# Clostridioides difficile CD630_21810 (Alpha/beta hydrolase)

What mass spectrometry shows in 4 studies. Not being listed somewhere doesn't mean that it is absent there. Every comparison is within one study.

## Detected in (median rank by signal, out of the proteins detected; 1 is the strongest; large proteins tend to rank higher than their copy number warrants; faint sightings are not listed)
- cultured cells; #200 of 1600 (3 studies, 180 to 320)
- cultured cells (Clostridioides difficile with Agathobacter rectalis); #270 of 1700 (1 study)

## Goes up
- spores of Clostridioides difficile 630 vs vegetative cells of Clostridioides difficile 630 grown in culture; spores vs vegetative cells: 1.7-fold (n=3)